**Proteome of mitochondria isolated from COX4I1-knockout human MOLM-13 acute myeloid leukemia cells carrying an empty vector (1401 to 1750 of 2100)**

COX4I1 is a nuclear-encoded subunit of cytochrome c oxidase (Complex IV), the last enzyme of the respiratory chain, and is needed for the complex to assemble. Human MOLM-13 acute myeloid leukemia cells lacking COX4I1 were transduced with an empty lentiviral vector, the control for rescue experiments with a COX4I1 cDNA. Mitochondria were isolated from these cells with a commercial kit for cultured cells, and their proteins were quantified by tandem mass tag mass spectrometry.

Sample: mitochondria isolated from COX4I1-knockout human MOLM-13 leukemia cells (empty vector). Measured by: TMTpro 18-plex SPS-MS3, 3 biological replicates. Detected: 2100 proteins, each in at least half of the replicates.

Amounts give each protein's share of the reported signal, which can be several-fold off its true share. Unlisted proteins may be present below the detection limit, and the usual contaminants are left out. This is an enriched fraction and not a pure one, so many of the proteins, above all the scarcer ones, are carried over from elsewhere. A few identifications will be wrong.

| gene name | protein | amount (%) |
| --- | --- | --- |
| AP2B1 | AP-2 complex subunit beta | 0.017 |
| GOLPH3 | Golgi phosphoprotein 3 | 0.017 |
| CD46 | Membrane cofactor protein | 0.017 |
| RPL37 | Large ribosomal subunit protein eL37 | 0.017 |
| MRM2 | rRNA methyltransferase 2, mitochondrial | 0.017 |
| EIF2S1 | Eukaryotic translation initiation factor 2 subunit 1 | 0.017 |
| DEF6 | Differentially expressed in FDCP 6 homolog | 0.017 |
| GPX1 | Glutathione peroxidase 1 | 0.017 |
| SLC27A4 | Long-chain fatty acid transport protein 4 | 0.017 |
| TTC27 | Tetratricopeptide repeat protein 27 | 0.017 |
| EIF2B5 | Translation initiation factor eIF2B subunit epsilon | 0.017 |
| ARF6 | ADP-ribosylation factor 6 | 0.017 |
| USP5 | Ubiquitin carboxyl-terminal hydrolase 5 | 0.017 |
| STAU2 | Double-stranded RNA-binding protein Staufen homolog 2 | 0.017 |
| FABP5 | Fatty acid-binding protein 5 | 0.017 |
| SYPL1 | Synaptophysin-like protein 1 | 0.016 |
| ERH | Enhancer of rudimentary homolog | 0.016 |
| IKBIP | Inhibitor of nuclear factor kappa-B kinase-interacting protein | 0.016 |
| DDX39A | ATP-dependent RNA helicase DDX39A | 0.016 |
| BAX | Apoptosis regulator BAX | 0.016 |
| CDK1 | Cyclin-dependent kinase 1 | 0.016 |
| ABI1 | Abl interactor 1 | 0.016 |
| MGST3 | Glutathione S-transferase 3, mitochondrial | 0.016 |
| HNRNPUL1 | Heterogeneous nuclear ribonucleoprotein U-like protein 1 | 0.016 |
| ANXA5 | Annexin A5 | 0.016 |
| CLIC4 | Chloride intracellular channel protein 4 | 0.016 |
| DNAJC8 | DnaJ homolog subfamily C member 8 | 0.016 |
| TMEM68 | DGAT1/2-independent enzyme synthesizing storage lipids | 0.016 |
| MSRA | Mitochondrial peptide methionine sulfoxide reductase | 0.016 |
| DUSP23 | Dual specificity protein phosphatase 23 | 0.016 |
| COX7C | Cytochrome c oxidase subunit 7C, mitochondrial | 0.016 |
| FKBP15 | FK506-binding protein 15 | 0.016 |
| TBL3 | Transducin beta-like protein 3 | 0.016 |
| TBCE | Tubulin-specific chaperone E | 0.016 |
| SRI | Sorcin | 0.016 |
| G3BP1 | Ras GTPase-activating protein-binding protein 1 | 0.016 |
| GTF2F2 | General transcription factor IIF subunit 2 | 0.016 |
| OS9 | Protein OS-9 | 0.016 |
| MMS19 | MMS19 nucleotide excision repair protein homolog | 0.016 |
| USP14 | Ubiquitin carboxyl-terminal hydrolase 14 | 0.016 |
| NDUFA2 | NADH dehydrogenase [ubiquinone] 1 alpha subcomplex subunit 2 | 0.016 |
| AHSA1 | Activator of 90 kDa heat shock protein ATPase homolog 1 | 0.016 |
| SMC4 | Structural maintenance of chromosomes protein 4 | 0.016 |
| ERO1B | ERO1-like protein beta | 0.016 |
| GIT2 | ARF GTPase-activating protein GIT2 | 0.016 |
| PTPN7 | Tyrosine-protein phosphatase non-receptor type 7 | 0.016 |
| RB1 | Retinoblastoma-associated protein | 0.016 |
| SH3KBP1 | SH3 domain-containing kinase-binding protein 1 | 0.016 |
| CORO7 | Coronin-7 | 0.015 |
| SRSF5 | Serine/arginine-rich splicing factor 5 | 0.015 |
| STXBP3 | Syntaxin-binding protein 3 | 0.015 |
| SAP18 | Histone deacetylase complex subunit SAP18 | 0.015 |
| HIBADH | 3-hydroxyisobutyrate dehydrogenase, mitochondrial | 0.015 |
| NCAPH | Condensin complex subunit 2 | 0.015 |
| PIP4K2A | Phosphatidylinositol 5-phosphate 4-kinase type-2 alpha | 0.015 |
| DBI | Acyl-CoA-binding protein | 0.015 |
| NIFK | MKI67 FHA domain-interacting nucleolar phosphoprotein | 0.015 |
| ZC3H15 | Zinc finger CCCH domain-containing protein 15 | 0.015 |
| BUD31 | Protein BUD31 homolog | 0.015 |
| MBLAC2 | Acyl-coenzyme A thioesterase MBLAC2 | 0.015 |
| COA3 | Cytochrome c oxidase assembly factor 3 homolog, mitochondrial | 0.015 |
| RAB5C | Ras-related protein Rab-5C | 0.015 |
| TALDO1 | Transaldolase | 0.015 |
| DYNLL2 | Dynein light chain 2, cytoplasmic | 0.015 |
| BCKDHB | 2-oxoisovalerate dehydrogenase subunit beta, mitochondrial | 0.015 |
| TPM3 | Tropomyosin alpha-3 chain | 0.015 |
| GEMIN4 | Gem-associated protein 4 | 0.015 |
| MRPS18A | Large ribosomal subunit protein mL66 | 0.015 |
| S100A6 | Protein S100-A6 | 0.015 |
| FUT4 | Alpha-(1,3)-fucosyltransferase 4 | 0.015 |
| ACBD6 | Acyl-CoA-binding domain-containing protein 6 | 0.015 |
| U2AF2 | Splicing factor U2AF 65 kDa subunit | 0.015 |
| PCCB | Propionyl-CoA carboxylase beta chain, mitochondrial | 0.015 |
| GCDH | Glutaryl-CoA dehydrogenase, mitochondrial | 0.015 |
| STRN | Striatin | 0.015 |
| MEMO1 | Protein MEMO1 | 0.015 |
| FADS2 | Acyl-CoA 6-desaturase | 0.015 |
| NFKB1 | Nuclear factor NF-kappa-B p105 subunit | 0.015 |
| BLVRB | Flavin reductase (NADPH) | 0.015 |
| NDUFA4 | Cytochrome c oxidase subunit NDUFA4 | 0.015 |
| STAT6 | Signal transducer and activator of transcription 6 | 0.015 |
| GNAI3 | Guanine nucleotide-binding protein G(i) subunit alpha-3 | 0.015 |
| HLA-E | HLA class I histocompatibility antigen, alpha chain E | 0.015 |
| IL17RA | Interleukin-17 receptor A | 0.015 |
| VAV1 | Proto-oncogene vav | 0.015 |
| ATP6V1B2 | V-type proton ATPase subunit B, brain isoform | 0.015 |
| SF3A3 | Splicing factor 3A subunit 3 | 0.015 |
| PRPF40A | Pre-mRNA-processing factor 40 homolog A | 0.015 |
| GLO1 | Lactoylglutathione lyase | 0.015 |
| DNAJA2 | DnaJ homolog subfamily A member 2 | 0.015 |
| DHX37 | Probable ATP-dependent RNA helicase DHX37 | 0.015 |
| ABHD12 | Lysophosphatidylserine lipase ABHD12 | 0.015 |
| FN1 | Fibronectin | 0.015 |
| CPSF6 | Cleavage and polyadenylation specificity factor subunit 6 | 0.015 |
| CTSB | Cathepsin B | 0.015 |
| MOB3A | MOB kinase activator 3A | 0.015 |
| ARRB2 | Beta-arrestin-2 | 0.015 |
| VASP | Vasodilator-stimulated phosphoprotein | 0.015 |
| LGALS3 | Galectin-3 | 0.015 |
| STAG2 | Cohesin subunit SA-2 | 0.015 |
| PSMD7 | 26S proteasome non-ATPase regulatory subunit 7 | 0.015 |
| SCARB2 | Lysosome membrane protein 2 | 0.015 |
| MPP1 | 55 kDa erythrocyte membrane protein | 0.014 |
| DENND10 | DENN domain-containing protein 10 | 0.014 |
| SEC16A | Protein transport protein Sec16A | 0.014 |
| SRP14 | Signal recognition particle 14 kDa protein | 0.014 |
| SLC25A1 | Tricarboxylate transport protein, mitochondrial | 0.014 |
| HS2ST1 | Heparan sulfate 2-O-sulfotransferase 1 | 0.014 |
| ERO1A | ERO1-like protein alpha | 0.014 |
| BYSL | Bystin | 0.014 |
| PPP3CA | Protein phosphatase 3 catalytic subunit alpha | 0.014 |
| GOLGA5 | Golgin subfamily A member 5 | 0.014 |
| COTL1 | Coactosin-like protein | 0.014 |
| ABCF3 | ATP-binding cassette sub-family F member 3 | 0.014 |
| SRRM1 | Serine/arginine repetitive matrix protein 1 | 0.014 |
| UHRF1 | E3 ubiquitin-protein ligase UHRF1 | 0.014 |
| MIF | Macrophage migration inhibitory factor | 0.014 |
| MCM4 | DNA replication licensing factor MCM4 | 0.014 |
| SEC24B | Protein transport protein Sec24B | 0.014 |
| MMAB | Corrinoid adenosyltransferase MMAB | 0.014 |
| STXBP2 | Syntaxin-binding protein 2 | 0.014 |
| SKIC2 | Superkiller complex protein 2 | 0.014 |
| THOC2 | THO complex subunit 2 | 0.014 |
| EDC3 | Enhancer of mRNA-decapping protein 3 | 0.014 |
| CD74 | HLA class II histocompatibility antigen gamma chain | 0.014 |
| STUB1 | E3 ubiquitin-protein ligase CHIP | 0.014 |
| G3BP2 | Ras GTPase-activating protein-binding protein 2 | 0.014 |
| RAB5A | Ras-related protein Rab-5A | 0.014 |
| PIK3AP1 | Phosphoinositide 3-kinase adapter protein 1 | 0.014 |
| CAMK2G | Calcium/calmodulin-dependent protein kinase type II subunit gamma | 0.014 |
| UBXN1 | UBX domain-containing protein 1 | 0.014 |
| RPS25 | Small ribosomal subunit protein eS25 | 0.014 |
| LIG3 | DNA ligase 3 | 0.014 |
| CD33 | Myeloid cell surface antigen CD33 | 0.014 |
| KIAA2013 | Uncharacterized protein KIAA2013 | 0.014 |
| DNM1 | Dynamin-1 | 0.014 |
| HSPA6 | Heat shock 70 kDa protein 6 | 0.014 |
| CYBC1 | Cytochrome b-245 chaperone 1 | 0.014 |
| BZW1 | eIF5-mimic protein 2 | 0.014 |
| TRIR | Telomerase RNA component interacting RNase | 0.014 |
| MYL12B | Myosin regulatory light chain 12B | 0.014 |
| FGD3 | FYVE, RhoGEF and PH domain-containing protein 3 | 0.014 |
| SDF2L1 | Stromal cell-derived factor 2-like protein 1 | 0.014 |
| PSMA5 | Proteasome subunit alpha type-5 | 0.014 |
| ACOT1 | Acyl-coenzyme A thioesterase 1 | 0.014 |
| TARDBP | TAR DNA-binding protein 43 | 0.013 |
| CLTA | Clathrin light chain A | 0.013 |
| ANO6 | Anoctamin-6 | 0.013 |
| GBE1 | 1,4-alpha-glucan-branching enzyme | 0.013 |
| YBX1 | Y-box-binding protein 1 | 0.013 |
| DCTN2 | Dynactin subunit 2 | 0.013 |
| NAGA | Alpha-N-acetylgalactosaminidase | 0.013 |
| SEC31A | Protein transport protein Sec31A | 0.013 |
| RAB1A | Ras-related protein Rab-1A | 0.013 |
| G6PD | Glucose-6-phosphate 1-dehydrogenase | 0.013 |
| ADAM10 | Disintegrin and metalloproteinase domain-containing protein 10 | 0.013 |
| CNN2 | Calponin-2 | 0.013 |
| MTA2 | Metastasis-associated protein MTA2 | 0.013 |
| SMC1A | Structural maintenance of chromosomes protein 1A | 0.013 |
| ZFPL1 | Zinc finger protein-like 1 | 0.013 |
| EVI2A | Protein EVI2A | 0.013 |
| ATP5MC1 | ATP synthase F(0) complex subunit C1, mitochondrial | 0.013 |
| PGLS | 6-phosphogluconolactonase | 0.013 |
| ATXN2L | Ataxin-2-like protein | 0.013 |
| THG1L | Probable tRNA(His) guanylyltransferase | 0.013 |
| SNRPB2 | U2 small nuclear ribonucleoprotein B'' | 0.013 |
| SEH1L | Nucleoporin SEH1 | 0.013 |
| THOP1 | Thimet oligopeptidase | 0.013 |
| AIMP2 | Aminoacyl tRNA synthase complex-interacting multifunctional protein 2 | 0.013 |
| COQ7 | NADPH-dependent 3-demethoxyubiquinone 3-hydroxylase, mitochondrial | 0.013 |
| ARL6IP1 | ADP-ribosylation factor-like protein 6-interacting protein 1 | 0.013 |
| SMARCA4 | SWI/SNF-related matrix-associated actin-dependent regulator of chromatin subfamily A member 4 | 0.013 |
| ROCK1 | Rho-associated protein kinase 1 | 0.013 |
| MCM7 | DNA replication licensing factor MCM7 | 0.013 |
| LSG1 | Large subunit GTPase 1 homolog | 0.013 |
| SDHD | Succinate dehydrogenase [ubiquinone] cytochrome b small subunit, mitochondrial | 0.013 |
| SRGN | Serglycin | 0.013 |
| ABRAXAS2 | BRISC complex subunit Abraxas 2 | 0.013 |
| NIT2 | Omega-amidase NIT2 | 0.013 |
| SIGMAR1 | Sigma non-opioid intracellular receptor 1 | 0.013 |
| SLC30A7 | Zinc transporter 7 | 0.013 |
| STK11IP | Serine/threonine-protein kinase 11-interacting protein | 0.013 |
| MRPL41 | Large ribosomal subunit protein mL41 | 0.013 |
| SRSF10 | Serine/arginine-rich splicing factor 10 | 0.013 |
| TSG101 | Tumor susceptibility gene 101 protein | 0.013 |
| LNPK | Endoplasmic reticulum junction formation protein lunapark | 0.012 |
| FKBP3 | Peptidyl-prolyl cis-trans isomerase FKBP3 | 0.012 |
| CD180 | CD180 antigen | 0.012 |
| TIMM13 | Mitochondrial import inner membrane translocase subunit Tim13 | 0.012 |
| PIK3C3 | Phosphatidylinositol 3-kinase catalytic subunit type 3 | 0.012 |
| SRRM2 | Serine/arginine repetitive matrix protein 2 | 0.012 |
| COX17 | Cytochrome c oxidase copper chaperone | 0.012 |
| ACSS1 | Acetyl-coenzyme A synthetase 2-like, mitochondrial | 0.012 |
| GPR108 | Protein GPR108 | 0.012 |
| EIF6 | Eukaryotic translation initiation factor 6 | 0.012 |
| DGKZ | Diacylglycerol kinase zeta | 0.012 |
| LRCH3 | DISP complex protein LRCH3 | 0.012 |
| LYRM7 | Complex III assembly factor LYRM7 | 0.012 |
| PDIA5 | Protein disulfide-isomerase A5 | 0.012 |
| PPP1CB | Serine/threonine-protein phosphatase PP1-beta catalytic subunit | 0.012 |
| CHCHD4 | Mitochondrial intermembrane space import and assembly protein 40 | 0.012 |
| FUBP3 | Far upstream element-binding protein 3 | 0.012 |
| ARL6IP5 | PRA1 family protein 3 | 0.012 |
| GNB4 | Guanine nucleotide-binding protein subunit beta-4 | 0.012 |
| RANGAP1 | Ran GTPase-activating protein 1 | 0.012 |
| ALG2 | Alpha-1,3/1,6-mannosyltransferase ALG2 | 0.012 |
| AP3B1 | AP-3 complex subunit beta-1 | 0.012 |
| SF3B1 | Splicing factor 3B subunit 1 | 0.012 |
| STIM1 | Stromal interaction molecule 1 | 0.012 |
| SNRNP40 | U5 small nuclear ribonucleoprotein 40 kDa protein | 0.012 |
| NOL11 | Nucleolar protein 11 | 0.012 |
| GOLGA7 | Golgin subfamily A member 7 | 0.012 |
| ADCY7 | Adenylate cyclase type 7 | 0.012 |
| HNRNPAB | Heterogeneous nuclear ribonucleoprotein A/B | 0.012 |
| APOO | MICOS complex subunit MIC26 | 0.012 |
| LAT2 | Linker for activation of T-cells family member 2 | 0.012 |
| ARHGEF18 | Rho guanine nucleotide exchange factor 18 | 0.012 |
| MESD | LRP chaperone MESD | 0.012 |
| CRKL | Crk-like protein | 0.012 |
| EIF3J | Eukaryotic translation initiation factor 3 subunit J | 0.012 |
| DDX19B | ATP-dependent RNA helicase DDX19B | 0.012 |
| CBX5 | Chromobox protein homolog 5 | 0.012 |
| SNW1 | SNW domain-containing protein 1 | 0.012 |
| GATB | Glutamyl-tRNA(Gln) amidotransferase subunit B, mitochondrial | 0.012 |
| LGALS8 | Galectin-8 | 0.012 |
| RFTN1 | Raftlin | 0.012 |
| MLYCD | Malonyl-CoA decarboxylase, mitochondrial | 0.012 |
| DACH1 | Dachshund homolog 1 | 0.012 |
| TGOLN2 | Trans-Golgi network integral membrane protein 2 | 0.012 |
| ATP5MK | ATP synthase F(0) complex subunit k, mitochondrial | 0.012 |
| ARHGAP4 | Rho GTPase-activating protein 4 | 0.012 |
| ADPGK | ADP-dependent glucokinase | 0.011 |
| GRB2 | Growth factor receptor-bound protein 2 | 0.011 |
| RALB | Ras-related protein Ral-B | 0.011 |
| CHORDC1 | Cysteine and histidine-rich domain-containing protein 1 | 0.011 |
| VTI1A | Vesicle transport through interaction with t-SNAREs homolog 1A | 0.011 |
| HMGN2 | Non-histone chromosomal protein HMG-17 | 0.011 |
| RRM1 | Ribonucleoside-diphosphate reductase large subunit | 0.011 |
| RCN1 | Reticulocalbin-1 | 0.011 |
| PHPT1 | 14 kDa phosphohistidine phosphatase | 0.011 |
| RP2 | Protein XRP2 | 0.011 |
| H1-2 | Histone H1.2 | 0.011 |
| ACOX3 | Peroxisomal acyl-coenzyme A oxidase 3 | 0.011 |
| SON | Protein SON | 0.011 |
| BOLA2 | BolA-like protein 2 | 0.011 |
| NAA10 | N-alpha-acetyltransferase 10 | 0.011 |
| SNU13 | NHP2-like protein 1 | 0.011 |
| IRAG2 | Inositol 1,4,5-triphosphate receptor associated 2 | 0.011 |
| DYNC1LI1 | Cytoplasmic dynein 1 light intermediate chain 1 | 0.011 |
| CBFB | Core-binding factor subunit beta | 0.011 |
| MRPL49 | Large ribosomal subunit protein mL49 | 0.011 |
| TBL2 | Transducin beta-like protein 2 | 0.011 |
| MFSD1 | Lysosomal dipeptide transporter MFSD1 | 0.011 |
| AAAS | Aladin | 0.011 |
| NUP210 | Nuclear pore membrane glycoprotein 210 | 0.011 |
| PRSS57 | Serine protease 57 | 0.011 |
| EIF4B | Eukaryotic translation initiation factor 4B | 0.011 |
| MFAP4 | Microfibril-associated glycoprotein 4 | 0.011 |
| AP2A1 | AP-2 complex subunit alpha-1 | 0.011 |
| STK24 | Serine/threonine-protein kinase 24 | 0.011 |
| DRG2 | Developmentally-regulated GTP-binding protein 2 | 0.011 |
| FAM3C | Protein FAM3C | 0.011 |
| ABHD11 | sn-1-specific diacylglycerol lipase ABHD11 | 0.011 |
| QTRT2 | Queuine tRNA-ribosyltransferase accessory subunit 2 | 0.011 |
| ERAP1 | Endoplasmic reticulum aminopeptidase 1 | 0.011 |
| GNS | N-acetylglucosamine-6-sulfatase | 0.011 |
| CHMP3 | Charged multivesicular body protein 3 | 0.011 |
| HSD17B12 | Very-long-chain 3-oxoacyl-CoA reductase | 0.011 |
| PDK1 | [Pyruvate dehydrogenase (acetyl-transferring)] kinase isozyme 1, mitochondrial | 0.011 |
| WDR46 | WD repeat-containing protein 46 | 0.011 |
| EARS2 | Nondiscriminating glutamyl-tRNA synthetase EARS2, mitochondrial | 0.011 |
| SAE1 | SUMO-activating enzyme subunit 1 | 0.011 |
| LAMP5 | Lysosome-associated membrane glycoprotein 5 | 0.011 |
| PPM1G | Protein phosphatase 1G | 0.011 |
| METTL13 | eEF1A lysine and N-terminal methyltransferase | 0.011 |
| BST2 | Bone marrow stromal antigen 2 | 0.011 |
| LIMS1 | LIM and senescent cell antigen-like-containing domain protein 1 | 0.011 |
| SLC43A3 | Equilibrative nucleobase transporter 1 | 0.011 |
| CPNE2 | Copine-2 | 0.01 |
| GSTP1 | Glutathione S-transferase P | 0.01 |
| TMEM214 | Transmembrane protein 214 | 0.01 |
| TCERG1 | Transcription elongation regulator 1 | 0.01 |
| CTSZ | Cathepsin Z | 0.01 |
| SCPEP1 | Retinoid-inducible serine carboxypeptidase | 0.01 |
| COQ3 | Ubiquinone biosynthesis O-methyltransferase, mitochondrial | 0.01 |
| CLINT1 | Clathrin interactor 1 | 0.01 |
| TMEM30A | Cell cycle control protein 50A | 0.01 |
| NDUFA8 | NADH dehydrogenase [ubiquinone] 1 alpha subcomplex subunit 8 | 0.01 |
| AIF1 | Allograft inflammatory factor 1 | 0.01 |
| ELAVL1 | ELAV-like protein 1 | 0.01 |
| ARHGEF6 | Rho guanine nucleotide exchange factor 6 | 0.01 |
| PPP4C | Serine/threonine-protein phosphatase 4 catalytic subunit | 0.01 |
| REEP5 | Receptor expression-enhancing protein 5 | 0.01 |
| RANBP1 | Ran-specific GTPase-activating protein | 0.01 |
| QSOX2 | Sulfhydryl oxidase 2 | 0.01 |
| RAB22A | Ras-related protein Rab-22A | 0.01 |
| RPS15 | Small ribosomal subunit protein uS19 | 0.01 |
| PDCD4 | Programmed cell death protein 4 | 0.01 |
| ANXA1 | Annexin A1 | 0.01 |
| HMGN1 | Non-histone chromosomal protein HMG-14 | 0.01 |
| PSMD1 | 26S proteasome non-ATPase regulatory subunit 1 | 0.01 |
| RNF170 | E3 ubiquitin-protein ligase RNF170 | 0.01 |
| ZZEF1 | Zinc finger ZZ-type and EF-hand domain-containing protein 1 | 0.01 |
| PSMB8 | Proteasome subunit beta type-8 | 0.01 |
| EIF4E | Eukaryotic translation initiation factor 4E | 0.01 |
| ASAH1 | Acid ceramidase | 0.01 |
| ATP6V1A | V-type proton ATPase catalytic subunit A | 0.01 |
| RDH14 | Retinol dehydrogenase 14 | 0.01 |
| PLEK | Pleckstrin | 0.0099 |
| TNFAIP8L2 | Tumor necrosis factor alpha-induced protein 8-like protein 2 | 0.0098 |
| MSMO1 | Methylsterol monooxygenase 1 | 0.0098 |
| RAB13 | Ras-related protein Rab-13 | 0.0098 |
| TMA7 | Translation machinery-associated protein 7 | 0.0098 |
| PIGS | GPI-anchor transamidase component PIGS | 0.0098 |
| TFCP2 | Alpha-globin transcription factor CP2 | 0.0098 |
| NSUN5 | 28S rRNA (cytosine-C(5))-methyltransferase | 0.0097 |
| MRRF | Ribosome-recycling factor, mitochondrial | 0.0097 |
| SRSF3 | Serine/arginine-rich splicing factor 3 | 0.0097 |
| NUDT2 | Bis(5'-nucleosyl)-tetraphosphatase [asymmetrical] | 0.0097 |
| CAPN2 | Calpain-2 catalytic subunit | 0.0097 |
| ATP6V1E1 | V-type proton ATPase subunit E 1 | 0.0097 |
| RAC1 | Ras-related C3 botulinum toxin substrate 1 | 0.0096 |
| UBAP2L | Ubiquitin-associated protein 2-like | 0.0096 |
| ARHGAP26 | Rho GTPase-activating protein 26 | 0.0095 |
| CENPV | Centromere protein V | 0.0095 |
| RPS28 | Small ribosomal subunit protein eS28 | 0.0095 |
| BCAP29 | B-cell receptor-associated protein 29 | 0.0095 |
| RCSD1 | CapZ-interacting protein | 0.0094 |
| PLAA | Phospholipase A-2-activating protein | 0.0094 |
| FAM20C | Extracellular serine/threonine protein kinase FAM20C | 0.0094 |
| CDC42 | Cell division control protein 42 homolog | 0.0094 |
| MRE11 | Double-strand break repair protein MRE11 | 0.0093 |
| LPCAT3 | Lysophospholipid acyltransferase 5 | 0.0093 |
| NUP62 | Nuclear pore glycoprotein p62 | 0.0092 |
| POLG | DNA polymerase subunit gamma-1 | 0.0092 |
| U2SURP | U2 snRNP-associated SURP motif-containing protein | 0.0092 |
| SH3BGRL3 | SH3 domain-binding glutamic acid-rich-like protein 3 | 0.0092 |
| TMSB4X | Thymosin beta-4 | 0.0091 |
| TIMM8B | Mitochondrial import inner membrane translocase subunit Tim8 B | 0.0091 |
| RPL22 | Large ribosomal subunit protein eL22 | 0.0091 |
| ARL8A | ADP-ribosylation factor-like protein 8A | 0.0091 |
| LAIR1 | Leukocyte-associated immunoglobulin-like receptor 1 | 0.0091 |
| DHCR7 | 7-dehydrocholesterol reductase | 0.009 |
| ICAM1 | Intercellular adhesion molecule 1 | 0.009 |
| IKBKB | Inhibitor of nuclear factor kappa-B kinase subunit beta | 0.009 |
| ARGLU1 | Arginine and glutamate-rich protein 1 | 0.009 |
| ABR | Active breakpoint cluster region-related protein | 0.009 |
| DYNC1I2 | Cytoplasmic dynein 1 intermediate chain 2 | 0.009 |
| NMT1 | Glycylpeptide N-tetradecanoyltransferase 1 | 0.009 |
| TXNRD2 | Thioredoxin reductase 2, mitochondrial | 0.009 |